Kinase engagement by 10 nM zanubrutinib in human MV4-11 cells, measured by XO44 probe competition

Human MV4-11 leukaemia cells were pretreated with zanubrutinib or vehicle and then exposed to XO44, a cell-permeable probe built on a promiscuous kinase scaffold that covalently labels a conserved lysine in the ATP pocket of many kinases. Probe-labelled proteins were clicked to biotin, enriched on streptavidin beads and quantified label-free. Zanubrutinib is an irreversible inhibitor of Bruton's tyrosine kinase (BTK) that binds a cysteine next to the ATP site, so a kinase it occupies is labelled less by the probe. A drop in signal therefore reports drug engagement of that kinase, not a loss of the protein from the cell.

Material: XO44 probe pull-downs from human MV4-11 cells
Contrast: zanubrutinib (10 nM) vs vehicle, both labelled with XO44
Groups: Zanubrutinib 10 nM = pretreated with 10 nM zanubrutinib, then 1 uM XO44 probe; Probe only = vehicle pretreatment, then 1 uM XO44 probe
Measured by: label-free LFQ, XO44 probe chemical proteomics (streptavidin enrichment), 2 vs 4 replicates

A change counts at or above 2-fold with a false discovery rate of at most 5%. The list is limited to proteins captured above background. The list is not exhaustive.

Of 191 proteins compared, none was higher and 1 lower in “Zanubrutinib 10 nM” than in “Probe only”.

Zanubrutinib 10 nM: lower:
BTK (Tyrosine-protein kinase BTK) [Q06187]: 5.7-fold, 2/2 agree.

BTK's probe labelling falls at this low dose, consistent with zanubrutinib's intended target being engaged first. Because the readout is probe occupancy, the size of the drop reflects the fraction of BTK blocked by the drug rather than any change in BTK abundance.